IGKC, Immunoglobulin kappa constant in Homo sapiens [P01834] (entries 1 to 210 of 420)

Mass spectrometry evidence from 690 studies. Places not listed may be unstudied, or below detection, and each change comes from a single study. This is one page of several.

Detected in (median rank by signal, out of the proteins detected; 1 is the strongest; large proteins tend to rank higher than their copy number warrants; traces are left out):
- aortic valve: no. 3 of 3800 (1 study)
- drain fluid: no. 2 of 1500 (1 study)
- femoral artery: no. 4 of 3600 (1 study)
- feces: no. 2 of 610 (1 study)
- blood plasma (Homo sapiens with Severe acute respiratory syndrome coronavirus 2): no. 2 of 290 (1 study)
- dermal interstitial fluid: no. 5 of 1300 (1 study)
- bile: no. 6 of 2000 (2 studies, 5 to 8)
- stool: no. 3 of 370 (1 study)
- sputum: no. 8 of 1800 (3 studies, 5 to 25)
- uterine fluid: no. 10 of 2400 (1 study)
- abdominal aorta: no. 5 of 600 (1 study)
- tear fluid and conjunctival cells: no. 7 of 1100 (1 study)
- vertebral bone marrow: no. 6 of 760 (1 study)
- sonicate fluid: no. 10 of 1900 (2 studies, 4 to 15)
- right atrial appendage: no. 16 of 3900 (1 study)
- follicular fluid: no. 6 of 590 (2 studies, 5 to 8)
- lung adenocarcinoma: no. 20 of 4800 (2 studies, 18 to 21)
- tear fluid: no. 12 of 1800 (9 studies, middle half 11 to 16)
- surgical drain fluid: no. 12 of 1700 (1 study)
- gingival crevicular fluid: no. 9 of 880 (1 study)
- aqueous humor: no. 8 of 700 (7 studies, 5 to 55)
- oral squamous cell carcinoma: no. 22 of 4600 (1 study)
- peritoneum: no. 6 of 320 (1 study)
- distal colon: no. 14 of 1600 (1 study)
- colon submucosa/wall: no. 20 of 3000 (1 study)
- gingiva: no. 14 of 1400 (1 study)
- urine: no. 10 of 730 (13 studies, middle half 3 to 32)
- dental pulp: no. 11 of 870 (1 study)
- feces (microbial community with Homo sapiens): no. 6 of 260 (3 studies, 4 to 93)
- thoracic aorta: no. 31 of 6800 (1 study)
- proximal colon: no. 16 of 1600 (1 study)
- seroma fluid: no. 6 of 210 (1 study)
- liver metastasis: no. 35 of 7000 (1 study)
- bronchoalveolar lavage fluid: no. 18 of 1800 (5 studies, 4 to 210)
- mitral valve: no. 23 of 3000 (1 study)
- ovarian tumor: no. 37 of 7300 (3 studies, 35 to 3800)
- mural thrombus: no. 19 of 1700 (1 study)
- colon goblet cells: no. 40 of 6800 (1 study)
- duodenum: no. 18 of 1300 (2 studies, 6 to 30)
- bile duct: no. 26 of 2800 (2 studies, 22 to 31)
- blood serum: no. 9 of 310 (37 studies, middle half 4 to 13)
- synovial fluid: no. 9 of 310 (3 studies, 3 to 14)
- lung tumor: no. 41 of 5700 (4 studies, 29 to 140)
- tonsil: no. 34 of 3600 (2 studies, 18 to 49)
- blood plasma: no. 10 of 300 (75 studies, middle half 5 to 16)
- colorectal tumor: no. 45 of 6100 (3 studies, 20 to 86)
- olfactory mucosa: no. 34 of 3300 (1 study)
- nasal secretions: no. 22 of 1400 (1 study)
- saliva: no. 14 of 540 (15 studies, middle half 6 to 32)
- subcutaneous adipose tissue: no. 41 of 3900 (3 studies, 21 to 210)
- ovary: no. 40 of 3600 (2 studies, 7 to 72)
- mature scar: no. 25 of 1400 (1 study)
- breast milk: no. 15 of 460 (1 study)
- ocular surface: no. 28 of 1600 (1 study)
- carotid artery: no. 24 of 1200 (2 studies, 13 to 36)
- fibroblastic foci: no. 32 of 2000 (2 studies, 30 to 35)
- cerebrospinal fluid: no. 20 of 720 (30 studies, middle half 8 to 38)
- appendix: no. 34 of 2000 (1 study)
- jejunal mucosa: no. 61 of 6400 (1 study)
- breast lobules: no. 23 of 900 (1 study)
- carotid atherosclerotic plaque: no. 51 of 4400 (1 study)
- semen: no. 28 of 1300 (2 studies, 25 to 30)
- stool microbiome (microbial community with Homo sapiens): no. 22 of 720 (1 study)
- urinary bladder: no. 48 of 3100 (2 studies, 10 to 86)
- blood: no. 27 of 950 (3 studies, 15 to 120)
- trigeminal ganglion: no. 43 of 2300 (1 study)
- mammary gland: no. 28 of 950 (1 study)
- prostate: no. 46 of 2500 (5 studies, 15 to 460)
- gut microbiome (microbial community with Homo sapiens): no. 26 of 790 (1 study)
- seminal vesicle: no. 40 of 1800 (1 study)
- lung: no. 48 of 2600 (8 studies, middle half 21 to 81)
- oral squamous cell carcinoma tissue: no. 40 of 1700 (1 study)
- nasopharyngeal swab (Homo sapiens with Severe acute respiratory syndrome coronavirus 2): no. 10 of 100 (1 study)
- skin: no. 45 of 2000 (11 studies, middle half 26 to 86)
- lung alveoli: no. 42 of 1700 (1 study)
- decidua: no. 45 of 1900 (1 study)
- platelet-rich fibrin: no. 14 of 180 (1 study)
- visceral adipose tissue: no. 54 of 2400 (2 studies, 34 to 73)
- ascending colon: no. 53 of 2300 (1 study)
- amniotic fluid: no. 46 of 1700 (2 studies, 3 to 90)
- inner limiting membrane: no. 30 of 670 (1 study)
- amnion: no. 54 of 2100 (1 study)
- epiretinal membrane: no. 40 of 1200 (1 study)
- epithelium overlying fibroblastic foci: no. 60 of 2500 (1 study)
- infrarenal aorta: no. 60 of 2300 (1 study)
- skull: no. 83 of 4200 (2 studies, 30 to 140)
- terminal ileum: no. 52 of 1500 (1 study)
- melanoma tumor: no. 70 of 2700 (1 study)
- ovarian carcinoma: no. 91 of 4400 (1 study)
- seminal plasma: no. 30 of 460 (2 studies, 21 to 38)
- thrombus: no. 48 of 1200 (1 study)
- metastatic pancreatic ductal adenocarcinoma tumor: no. 120 of 7000 (1 study)
- chorionic villi: no. 57 of 1500 (1 study)
- saliva (microbial community with Homo sapiens): no. 50 of 1100 (1 study)
- cervix: no. 32 of 460 (1 study)
- honeycomb cyst airway: no. 89 of 3500 (1 study)
- colon: no. 64 of 1800 (6 studies, 34 to 160)
- dental plaque (microbial community with Homo sapiens): no. 79 of 2500 (1 study)
- breast: no. 70 of 1900 (5 studies, 12 to 160)
- arterial media: no. 44 of 670 (1 study)
- tumor interstitial fluid: no. 64 of 1400 (2 studies, 37 to 90)
- anus: no. 87 of 2600 (1 study)
- synovial membrane: no. 150 of 7000 (1 study)
- muscle-tendon tissue: no. 99 of 3000 (1 study)
- vitreous humor: no. 44 of 560 (3 studies, 4 to 220)
- high-grade glioma: no. 110 of 3500 (2 studies, 58 to 170)
- right ventricle myocardium: no. 100 of 2600 (1 study)
- myocardium: no. 110 of 2800 (1 study)
- adrenal gland: no. 170 of 6300 (3 studies, 44 to 200)
- paraganglioma: no. 120 of 3500 (1 study)
- liver perfusate: no. 28 of 170 (1 study)
- adrenal medulla: no. 110 of 2400 (1 study)
- dental calculus: no. 14 of 38 (2 studies, 9 to 18)
- pancreatic neuroendocrine neoplasm: no. 180 of 7000 (1 study)
- head and neck squamous cell carcinoma tumor: no. 220 of 9200 (1 study)
- pelvis: no. 170 of 5400 (1 study)
- kidney: no. 120 of 2500 (9 studies, middle half 97 to 270)
- brain: no. 170 of 3900 (4 studies, 43 to 840)
- esophagus: no. 130 of 2100 (5 studies, 25 to 2200)
- rectal cancer: no. 180 of 4000 (1 study)
- gingival crevicular fluid (Homo sapiens with microbial community): no. 140 of 2500 (1 study)
- soleus muscle: no. 200 of 4700 (2 studies, 170 to 230)
- heart: no. 130 of 2000 (5 studies, 2 to 200)
- peripheral nerve: no. 64 of 450 (1 study)
- pancreatic tumor: no. 150 of 2600 (3 studies, 27 to 210)
- endometrium: no. 190 of 4000 (1 study)
- type 1 skeletal muscle fibers: no. 130 of 1900 (1 study)
- liver: no. 220 of 4800 (16 studies, middle half 120 to 500)
- vertebra: no. 240 of 5700 (1 study)
- tooth dentine: no. 35 of 120 (1 study)
- dental calculus (microbial community with Homo sapiens): no. 24 of 56 (2 studies, 12 to 37)
- glomerulus: no. 130 of 1600 (4 studies, 48 to 470)
- skull bone marrow: no. 220 of 4300 (1 study)
- vertebral bone: no. 63 of 360 (1 study)
- pancreatic tumor stroma: no. 150 of 1900 (1 study)
- esophageal epithelium: no. 170 of 2500 (1 study)
- type 2 skeletal muscle fibers: no. 150 of 1900 (1 study)
- thyroid gland: no. 220 of 4000 (3 studies, 54 to 680)
- skin mast cells: no. 190 of 2900 (1 study)
- brainstem: no. 220 of 4000 (1 study)
- intestine: no. 180 of 2400 (2 studies, 87 to 270)
- left ventricle: no. 270 of 5300 (4 studies, 65 to 370)
- alveoli: no. 140 of 1400 (1 study)
- gastric tumor stroma: no. 150 of 1500 (1 study)
- intervertebral disc: no. 41 of 110 (1 study)
- palmar fascia: no. 50 of 160 (1 study)
- pancreatic stroma: no. 180 of 2000 (1 study)
- lymph node perfusate: no. 160 of 1500 (1 study)
- leukemic stem/progenitor cells: no. 370 of 7800 (1 study)
- skeletal muscle: no. 200 of 2100 (16 studies, middle half 140 to 300)
- tumor: no. 340 of 6200 (1 study)
- upper respiratory tract swabs (Homo sapiens with Severe acute respiratory syndrome coronavirus 2): no. 160 of 1200 (1 study)
- IVF culture medium: no. 43 of 88 (1 study)
- dentin: no. 52 of 120 (1 study)
- left ventricle myocardium: no. 250 of 2700 (2 studies, 100 to 400)
- chorionic villus: no. 130 of 680 (1 study)
- bone marrow plasma cells: no. 360 of 4900 (2 studies, 330 to 390)
- cartilage: no. 130 of 620 (1 study)
- medulloblastoma: no. 460 of 7700 (2 studies, 100 to 820)
- heart left ventricle: no. 340 of 4300 (4 studies, 270 to 670)
- buccal epithelial cells: no. 110 of 440 (1 study)
- articular cartilage superficial zone: no. 58 of 120 (1 study)
- jaw bone: no. 72 of 190 (1 study)
- glioblastoma: no. 240 of 2000 (4 studies, 19 to 460)
- vestibular schwannoma: no. 120 of 530 (1 study)
- outer annulus fibrosus: no. 210 of 1500 (1 study)
- kidney cortex: no. 250 of 2000 (2 studies, 150 to 350)
- skeletal muscle fibers: no. 260 of 2200 (5 studies, 62 to 400)
- small airway: no. 290 of 2600 (1 study)
- adipose tissue mast cells: no. 310 of 3000 (1 study)
- sweat: no. 170 of 920 (2 studies, 170 to 180)
- thyroid: no. 260 of 2100 (2 studies, 32 to 490)
- kidney perfusate: no. 110 of 310 (1 study)
- olfactory bulb: no. 340 of 3000 (2 studies, 220 to 460)
- dorsolateral prefrontal cortex: no. 330 of 2800 (1 study)
- substantia nigra: no. 440 of 4800 (3 studies, 170 to 450)
- colorectal adenoma: no. 470 of 5200 (2 studies, 120 to 830)
- nucleus pulposus: no. 140 of 450 (2 studies, 23 to 260)
- mobilized peripheral blood CD34+ cells: no. 610 of 8300 (1 study)
- platelets: no. 350 of 2600 (6 studies, 56 to 430)
- left atrial appendage: no. 320 of 2200 (1 study)
- lung airway cells: no. 270 of 1500 (1 study)
- umbilical artery: no. 160 of 500 (1 study)
- intracranial artery: no. 150 of 420 (1 study)
- white matter: no. 410 of 3100 (4 studies, 260 to 920)
- hippocampus: no. 480 of 4100 (3 studies, 400 to 530)
- glioblastoma tumor: no. 420 of 3100 (1 study)
- breast tumor: no. 430 of 3100 (6 studies, 25 to 870)
- vertebra bone marrow: no. 580 of 5400 (1 study)
- bronchoalveolar lavage fluid (Homo sapiens with Severe acute respiratory syndrome coronavirus 2): no. 210 of 720 (1 study)
- naive T cells: no. 580 of 5400 (1 study)
- ileum: no. 470 of 3500 (1 study)
- NP/inner annulus fibrosus: no. 260 of 990 (1 study)
- glomeruli: no. 330 of 1600 (3 studies, 96 to 370)
- sensorimotor cortex: no. 460 of 3200 (1 study)
- exocrine pancreas parenchyma: no. 430 of 2500 (1 study)
- middle temporal gyrus: no. 500 of 3200 (1 study)
- meninges: no. 460 of 2800 (2 studies, 14 to 910)
- inner annulus fibrosus: no. 290 of 970 (1 study)
- cerebellum: no. 570 of 3700 (4 studies, 540 to 950)
- medulloblastoma tumor: no. 850 of 8300 (1 study)
- chronic lymphocytic leukemia cells: no. 580 of 3800 (3 studies, 470 to 840)
- blood platelets: no. 480 of 2600 (2 studies, 160 to 810)
- dermis: no. 490 of 2500 (2 studies, 19 to 960)
- retina: no. 620 of 4100 (2 studies, 610 to 640)
- pancreatic islets: no. 730 of 5200 (2 studies, 79 to 1400)
- CD34+ bone marrow cells: no. 660 of 4100 (1 study)
- melanoma: no. 800 of 6100 (2 studies, 29 to 1600)
- lens capsule: no. 270 of 680 (2 studies, 120 to 420)
- sural nerve: no. 310 of 920 (1 study)